Title: PC 16:0_18:0

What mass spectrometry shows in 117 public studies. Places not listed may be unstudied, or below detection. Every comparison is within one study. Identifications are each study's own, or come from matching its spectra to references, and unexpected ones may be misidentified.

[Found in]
blood plasma (Homo sapiens): 21 studies
liver (Mus musculus): 6 studies
blood plasma (Mus musculus): 6 studies
blood serum (Homo sapiens): 4 studies
heart (Mus musculus): 4 studies
blood serum (Mus musculus): 3 studies
blood plasma (Rattus norvegicus): 3 studies
A549 cells (Homo sapiens): 2 studies
PANC-1 cells (Homo sapiens): 2 studies
MIA PaCa-2 cells (Homo sapiens): 2 studies
Hep3B cells (Homo sapiens): 2 studies
brain (Mus musculus): 2 studies
ear skin (Mus musculus): 2 studies
cecal contents (Mus musculus): 2 studies
bone marrow-derived macrophages (Mus musculus): 2 studies
basal ganglia (Mus musculus): 2 studies
cerebellum (Mus musculus): 2 studies
cerebral cortex (Mus musculus): 2 studies
hippocampus (Mus musculus): 2 studies
hypothalamus (Mus musculus): 2 studies
medulla (Mus musculus): 2 studies
midbrain (Mus musculus): 2 studies
olfactory bulb (Mus musculus): 2 studies
pons (Mus musculus): 2 studies
thalamus (Mus musculus): 2 studies
right ventricle (Rattus norvegicus): 2 studies
eggs (Aedes albopictus): 1 study
skeletal muscle (Bos taurus): 1 study
MDCK cells (Canis lupus familiaris): 1 study
1771 cells (Canis lupus familiaris): 1 study
17CM98 cells (Canis lupus familiaris): 1 study
Abram cells (Canis lupus familiaris): 1 study
Angus cells (Canis lupus familiaris): 1 study
Bliley cells (Canis lupus familiaris): 1 study
C2 cells (Canis lupus familiaris): 1 study
CML10C2 cells (Canis lupus familiaris): 1 study
CML6M cells (Canis lupus familiaris): 1 study
CMT12 cells (Canis lupus familiaris): 1 study
CMT27 cells (Canis lupus familiaris): 1 study
CTAC cells (Canis lupus familiaris): 1 study
Cindy-HSA cells (Canis lupus familiaris): 1 study
D17 cells (Canis lupus familiaris): 1 study
DH82 cells (Canis lupus familiaris): 1 study
Den-HSA cells (Canis lupus familiaris): 1 study
Gracie cells (Canis lupus familiaris): 1 study
HMPOS cells (Canis lupus familiaris): 1 study
Jones cells (Canis lupus familiaris): 1 study
Kinsey cells (Canis lupus familiaris): 1 study
McKinley cells (Canis lupus familiaris): 1 study
Moresco cells (Canis lupus familiaris): 1 study
Nike cells (Canis lupus familiaris): 1 study
OS24 cells (Canis lupus familiaris): 1 study
OSA8 cells (Canis lupus familiaris): 1 study
PARKS cells (Canis lupus familiaris): 1 study
SB cells (Canis lupus familiaris): 1 study
STSA-1 cells (Canis lupus familiaris): 1 study
Tyler1 cells (Canis lupus familiaris): 1 study
Tyler2 cells (Canis lupus familiaris): 1 study
Yamane cells (Canis lupus familiaris): 1 study
HEK293 cells (Homo sapiens): 1 study
dried blood spots (Homo sapiens): 1 study
keratinocytes (Homo sapiens): 1 study
melanoma cells (Homo sapiens): 1 study
sputum (Homo sapiens): 1 study
blood (Homo sapiens): 1 study
fibroblasts (Homo sapiens): 1 study
pluripotent stem cells (Homo sapiens): 1 study
induced neurons (Homo sapiens): 1 study
pancreatic cyst fluid (Homo sapiens): 1 study
tongue (Homo sapiens): 1 study
liver (Homo sapiens): 1 study
dedifferentiated liposarcoma cells (Homo sapiens): 1 study
subcutaneous adipose tissue (Homo sapiens): 1 study
visceral adipose tissue (Homo sapiens): 1 study
MDA-MB-231 cells (Homo sapiens): 1 study
fallopian tube epithelial cells (Homo sapiens): 1 study
ovarian cancer cells (Homo sapiens): 1 study
A549 cells (Homo sapiens with Rickettsia parkeri): 1 study
umbilical cord blood plasma (Homo sapiens): 1 study
HCT116 spheroids (Homo sapiens): 1 study
HT-29 spheroids (Homo sapiens): 1 study
cerebrospinal fluid (Homo sapiens): 1 study
aortic valve (Homo sapiens): 1 study
MCF-7 cells (Homo sapiens): 1 study
T-47D cells (Homo sapiens): 1 study
feces (Homo sapiens): 1 study
RCC4 cells (Homo sapiens): 1 study
dorsolateral prefrontal cortex (Homo sapiens): 1 study
HT-1080 cells (Homo sapiens): 1 study
brain (Mesocricetus auratus): 1 study
C2C12 cells (Mus musculus): 1 study
adrenal gland (Mus musculus): 1 study
brown adipose tissue (Mus musculus): 1 study
eye (Mus musculus): 1 study
kidney (Mus musculus): 1 study
skeletal muscle (Mus musculus): 1 study
small intestine (Mus musculus): 1 study
testis (Mus musculus): 1 study
white adipose tissue (Mus musculus): 1 study
glioblastoma neurospheres (Mus musculus): 1 study
placenta (Mus musculus): 1 study
cecal contents (Mus musculus with Clostridioides difficile): 1 study
feces (Mus musculus): 1 study
blood plasma (Mus musculus with Plasmodium chabaudi): 1 study
cecum (Mus musculus with Escherichia coli): 1 study
cecum (Mus musculus): 1 study
retina (Mus musculus): 1 study
spleen B cells (Mus musculus): 1 study
embryonic fibroblasts (Mus musculus): 1 study
cultured kidney cells (Mus musculus): 1 study
lung (Mus musculus): 1 study
lung (Mus musculus with Mycobacterium tuberculosis): 1 study
adipose tissue (Mus musculus): 1 study
colon mucosa (Mus musculus): 1 study
inguinal adipose tissue (Mus musculus): 1 study
perigonadal adipose tissue (Mus musculus): 1 study
stomach contents (Mus musculus): 1 study
proximal small intestine contents (Mus musculus): 1 study
mid small intestine contents (Mus musculus): 1 study
distal small intestine contents (Mus musculus): 1 study
bone marrow myeloid cells (Mus musculus): 1 study
heart ventricle (Mus musculus): 1 study
liver tumor (Mus musculus): 1 study
bronchoalveolar lavage fluid (Mus musculus): 1 study
CD8+ T cells (Mus musculus): 1 study
mPDAC1 cells (Mus musculus): 1 study
pancreatic cancer cells (Mus musculus): 1 study
gastrocnemius muscle (Mus musculus): 1 study
cerebrum (Mus musculus): 1 study
spinal cord (Mus musculus): 1 study
cultured cells (Mycoplasma mycoides): 1 study
white adipose tissue (Myotis lucifugus): 1 study
amniotic fluid (Rattus norvegicus): 1 study
blood serum (Rattus norvegicus): 1 study
gastrocnemius muscle (Rattus norvegicus): 1 study
heart (Rattus norvegicus): 1 study
kidney (Rattus norvegicus): 1 study
lung (Rattus norvegicus): 1 study
brown adipose tissue (Rattus norvegicus): 1 study
blood plasma (Tamiasciurus hudsonicus): 1 study
optic chiasm (Xenopus laevis): 1 study
optic tectum (Xenopus laevis): 1 study

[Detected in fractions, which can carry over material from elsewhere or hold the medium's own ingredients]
skeletal muscle, mitochondria (Homo sapiens): 1 study
frontal cortex, extracellular vesicles (Homo sapiens): 1 study
endothelial cells, extracellular vesicles (Mus musculus): 1 study
heart, mitochondria (Mus musculus): 1 study
blood plasma, lipoprotein fractions (Mus musculus): 1 study
kidney cortex, mitochondria (Rattus norvegicus): 1 study

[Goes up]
pansteatitis vs healthy, in males [adipose tissue of wild-caught male Mozambique tilapia from Loskop Dam]: 4x (n=9)
high-fat diet vs low-fat control diet, after meal [blood plasma of rats fed a high-fat diet vs blood plasma of rats fed a low-fat control diet]: 1.7x (n=10)
acetylated LDL preload vs untreated [bone marrow-derived macrophages from male C57BL/6J mice]: 2x (n=4)
TLR3 ligand (48 h) vs untreated [bone marrow-derived macrophages from male C57BL/6J mice]: 1.8x (n=4)
TLR4 ligand (48 h) vs untreated [bone marrow-derived macrophages from male C57BL/6J mice]: 1.7x (n=4)
TLR7 ligand (48 h) vs untreated [bone marrow-derived macrophages from male C57BL/6J mice]: 1.9x (n=4)
TLR9 ligand (48 h) vs untreated [bone marrow-derived macrophages from male C57BL/6J mice]: 2x (n=4)
TLR3 ligand (24 h) vs untreated [bone marrow-derived macrophages differentiated in culture from C57BL/6J mice]: 1.9x (n=4)
TLR4 ligand (24 h) vs untreated [bone marrow-derived macrophages differentiated in culture from C57BL/6J mice]: 1.9x (n=4)
TLR7 ligand (24 h) vs untreated [bone marrow-derived macrophages differentiated in culture from C57BL/6J mice]: 1.6x (n=4)
TLR3 ligand (48 h) vs untreated [bone marrow-derived macrophages differentiated in culture from C57BL/6J mice]: 1.6x (n=4); this study has 2 more such comparisons
TLR2 ligand (48 h) vs untreated, wild type [bone marrow-derived macrophages from C57BL/6J mice]: 1.9x (n=4)
TLR3 ligand (48 h) vs untreated, wild type [bone marrow-derived macrophages from C57BL/6J mice]: 1.7x (n=3)
TLR4 ligand (48 h) vs untreated, wild type [bone marrow-derived macrophages from C57BL/6J mice]: 2.1x (n=4)
TLR2 ligand (48 h) vs untreated, TRIF knockout [bone marrow-derived macrophages from C57BL/6J mice]: 1.5x (n=4); this study has 2 more such comparisons
TLR2 ligand (48 h) vs untreated [bone marrow-derived macrophages from C57BL/6J mice]: 1.6x (n=4)
TLR3 ligand (48 h) vs untreated [bone marrow-derived macrophages from C57BL/6J mice]: 1.6x (n=4)
TLR4 ligand (48 h) vs untreated [bone marrow-derived macrophages from C57BL/6J mice]: 2.3x (n=4)
TLR7 ligand (48 h) vs untreated [bone marrow-derived macrophages from C57BL/6J mice]: 2.1x (n=4); this study has 2 more such comparisons
TLR3 ligand vs untreated [bone marrow-derived macrophages from C57BL/6J mice, wild-type]: 1.6x (n=4)
TLR4 ligand vs untreated [bone marrow-derived macrophages from C57BL/6J mice, wild-type]: 2.2x (n=4)
TLR4 ligand plus interferon-gamma vs untreated [bone marrow-derived macrophages from C57BL/6J mice, wild-type]: 2.2x (n=4)
Spade vs wild type at 10 weeks [ear skin of mice at 10 weeks of age]: 2.3x (n=3)
colorectal cancer vs healthy controls [human feces]: 2.3x (n=30)
giredestrant plus palbociclib (7 days) vs DMSO [human MCF-7 breast cancer cells]: 1.9x (n=4)
lipid-depleted vs lipid-replete serum, in RPMI [KrasG12D; Trp53-null mouse pancreatic ductal adenocarcinoma cells (mPDAC1) cultured in RPMI-1640]: 1.8x (n=3)
arginine supplementation (1.149 mM) vs none, in TIFM with lipid-replete serum [KrasG12D; Trp53-null mouse pancreatic ductal adenocarcinoma cells (mPDAC1) cultured in TIFM supplemented with 1.149 mM arginine vs KrasG12D; Trp53-null mouse pancreatic ductal adenocarcinoma cells (mPDAC1) cultured in TIFM]: 5.4x (n=3)

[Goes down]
270 min into clamp vs baseline, in PCOS [EDTA blood samples from adolescents]: 2.3x (n=18)
alkylglycerol diet vs standard chow, in dilated cardiomyopathy [blood plasma of 26-week-old female mice]: 2.4x (n=7)
alkylglycerol diet vs standard chow, in non-transgenic mice [blood plasma of 26-week-old female mice]: 3x (n=11)
alkylglycerol diet vs standard chow, in dilated cardiomyopathy [blood plasma of 26-week-old male mice]: 2x (n=8)
diabetes vs non-diabetic controls [serum from older men]: 1.5x (n=5)
phosphoethanolamine (3 days) vs control medium [activated OT-I CD8+ T cells from mice expanded in culture]: 1.8x (n=5)
phosphoethanolamine (5 days) vs control medium [activated OT-I CD8+ T cells from mice expanded in culture]: 1.8x (n=5)
cerulenin (IC50, 48 h) vs control [human HCT 116 colorectal cancer spheroids]: 2.2x (n=5)
oleic acid (24 h) vs basal medium, in PNPLA3(I148M) cells [human Hep3B cells expressing PNPLA3(I148M)]: 1.6x (n=12)
gemcitabine-resistant vs control [human Panc1 pancreatic ductal adenocarcinoma cells]: 1.6x (n=3)